Title: Caenorhabditis elegans Isoleucine--tRNA ligase, cytoplasmic (iars-1)

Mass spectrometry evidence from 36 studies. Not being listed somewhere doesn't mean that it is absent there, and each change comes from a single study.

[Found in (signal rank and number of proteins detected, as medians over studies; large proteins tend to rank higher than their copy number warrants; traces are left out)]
larva; rank 250 of 3300 (1 study)
gonad; rank 220 of 2500 (1 study)
whole animal; rank 320 of 4700 (4 studies, 280 to 410)
young adult; rank 260 of 3000 (4 studies, 170 to 420)
intestine; rank 280 of 2100 (1 study)
whole body; rank 490 of 4900 (10 studies, middle half 380 to 550)
embryo; rank 300 of 1900 (1 study)
dauer larva; rank 400 of 3100 (1 study)
L4 larva; rank 470 of 3800 (2 studies, 350 to 590)
adult worm; rank 350 of 2100 (1 study)
whole organism; rank 580 of 4100 (6 studies, 320 to 1000)
germline; rank 260 of 720 (1 study)
gravid adult; rank 620 of 3400 (1 study)
whole worm; rank 560 of 1400 (1 study)

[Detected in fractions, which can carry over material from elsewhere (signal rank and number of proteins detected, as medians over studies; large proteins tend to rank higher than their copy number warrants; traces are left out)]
L4 larva, mitochondria; rank 300 of 5900 (1 study)
whole animal, insoluble fraction; rank 240 of 3900 (1 study)
whole-animal lysate, insoluble fraction; rank 310 of 2700 (1 study)
whole animal, polysomes; rank 360 of 2900 (1 study)
whole-animal lysate, soluble fraction; rank 590 of 4000 (1 study)

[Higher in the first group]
whole daf-2(e1370) mutant Caenorhabditis elegans larvae | L3 larvae (exiting dauer) vs dauer larvae | 1.9× (n=3)

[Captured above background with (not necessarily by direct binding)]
streptavidin bead pull-downs from gravid adult Caenorhabditis elegans lysate | unmodified C RNA bait vs beads only | 5.2× (n=3)
TurboID proximity-labelling pull-downs from adult Caenorhabditis elegans | TurboID::PRG-1 pull-down vs TurboID::PIE-1 3'UTR control | 6.6× (n=3)